## Postn Periostin, Rattus norvegicus [A0A097BW25]

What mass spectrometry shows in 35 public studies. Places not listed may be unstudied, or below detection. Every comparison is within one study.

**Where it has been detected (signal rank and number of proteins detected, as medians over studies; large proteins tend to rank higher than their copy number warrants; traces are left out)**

- periodontal ligament — rank 4 of 190 (1 study)
- biotube graft — rank 13 of 1600 (1 study)
- colon — rank 53 of 1800 (1 study)
- bone marrow mesenchymal stromal cells — rank 180 of 7300 (1 study)
- skin — rank 59 of 780 (1 study)
- lung — rank 270 of 7600 (2 studies, 82 to 460)
- skeletal muscle — rank 330 of 3400 (1 study)
- cardiac fibroblasts — rank 370 of 2800 (1 study)
- cochlea — rank 340 of 2000 (1 study)
- submandibular gland — rank 650 of 4700 (1 study)
- ovary — rank 470 of 2400 (1 study)
- cardiomyocyte-neuron co-culture — rank 600 of 2500 (1 study)
- prostate — rank 850 of 3900 (1 study)
- right ventricle — rank 1400 of 5300 (1 study)
- kidney — rank 2100 of 7300 (3 studies, 1800 to 3100)
- neurointermediate lobe of pituitary — rank 2200 of 7000 (1 study)
- left ventricle — rank 2000 of 5400 (1 study)
- heart left ventricle — rank 1600 of 3300 (3 studies, 1100 to 1800)
- thymus — rank 1800 of 3800 (1 study)
- heart — rank 2000 of 4600 (5 studies, 1400 to 3600)
- left atrium — rank 2300 of 5600 (1 study)
- right atrium — rank 2300 of 5700 (1 study)
- atrial cardiomyocytes — rank 2100 of 4400 (1 study)
- testis — rank 2200 of 4400 (2 studies, 1600 to 2800)
- trigeminal ganglion — rank 2400 of 4800 (1 study)
- cardiomyocytes — rank 2200 of 4200 (2 studies, 1900 to 2600)
- spinal cord — rank 4000 of 6900 (2 studies, 3800 to 4200)
- kidney tubules — rank 3800 of 5900 (1 study)

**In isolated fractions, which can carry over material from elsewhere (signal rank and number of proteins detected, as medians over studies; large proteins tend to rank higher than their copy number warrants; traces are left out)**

- neonatal ventricular myocytes, culture medium — rank 24 of 620 (1 study)
- L6 myoblasts, membranes — rank 1600 of 6200 (1 study)

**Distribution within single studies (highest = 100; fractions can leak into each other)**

- right ventricle 100, left ventricle 57, right atrium 44, left atrium 43
- lung 100, skeletal muscle 36, kidney 4, testis 2

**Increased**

- 15 days vs day of myocardial infarction, untreated — heart tissue of rats — quantified only in MI day 15 (n=3)

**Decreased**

- 3 days of differentiation vs undifferentiated myoblasts — membrane-enriched fraction of rat L6 myoblast cell line differentiated into myotubes — 1.6× (n=3)
- 7-day myotubes vs undifferentiated myoblasts — membrane-enriched fraction of rat L6 myoblast cell line differentiated into myotubes — 2.1× (n=3)

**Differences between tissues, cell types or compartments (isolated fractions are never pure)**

- cardiac fibroblasts vs cardiomyocytes — Rattus norvegicus — 11× higher (n=3)
- lung vs kidney — Rattus norvegicus — 20× higher (n=4)
- right atrium vs right ventricle — heart tissue of rats — 2.3× lower (n=3)
- leg muscle vs kidney — Rattus norvegicus — 8.6× higher (n=4)
- testis vs kidney — Rattus norvegicus — 1.9× lower (n=4)